Title: Vitis vinifera VIT_00s0880g00020 – Eukaryotic translation initiation factor 3 subunit D

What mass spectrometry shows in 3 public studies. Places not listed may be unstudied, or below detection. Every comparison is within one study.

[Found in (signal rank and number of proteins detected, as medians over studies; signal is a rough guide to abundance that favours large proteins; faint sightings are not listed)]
- berry skin; rank 550 of 1000 (1 study)
- young leaf (Vitis vinifera with Grapevine red blotch virus); rank 840 of 2400 (1 study)
- leaf; rank 860 of 2300 (1 study)
- young leaf; rank 920 of 2400 (1 study)
- berry skin (Vitis vinifera with Vitis berlandieri with Vitis riparia); rank 710 of 1000 (1 study)
- berry mesocarp; rank 930 of 1400 (1 study)
- leaf petiole (Vitis vinifera with Grapevine red blotch virus); rank 1600 of 4000 (1 study)
- leaf petiole; rank 2000 of 3900 (1 study)
- leaf (Vitis vinifera with Grapevine red blotch virus); rank 1900 of 3000 (1 study)